## yccA, Modulator of FtsH protease YccA in Escherichia coli

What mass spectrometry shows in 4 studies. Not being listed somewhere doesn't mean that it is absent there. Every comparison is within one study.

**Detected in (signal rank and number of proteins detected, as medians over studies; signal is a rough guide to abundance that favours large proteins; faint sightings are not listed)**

cultured cells — #1300 of 2100 (2 studies, 1200 to 1400)

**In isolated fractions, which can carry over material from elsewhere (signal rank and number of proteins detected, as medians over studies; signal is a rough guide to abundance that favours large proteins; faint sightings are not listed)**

cultured cells, membrane vesicles, gradient fraction 4 — #510 of 2000 (1 study)

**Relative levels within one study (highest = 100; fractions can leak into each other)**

fractions of cultured cells: membrane vesicles, gradient fraction 4 100, membrane vesicles, gradient fraction 5 81, membrane vesicles, gradient fraction 3 80, membrane vesicles, gradient fraction 6 61, down to membrane vesicles 20

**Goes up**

Escherichia coli K-12 MG1655 cells grown in Gutnick minimal medium and nitrogen-starved for 24 h | sdsR deletion vs wild type | 1.3x (n=3)

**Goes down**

Escherichia coli ATCC 25922 grown to early stationary phase in Mueller-Hinton broth | nitroxoline-resistant mutant M1 vs wild type | 1.6x (n=4)
Escherichia coli ATCC 25922 grown to early stationary phase in Mueller-Hinton broth | nitroxoline-resistant mutant M7 vs wild type | 2.1x (n=4)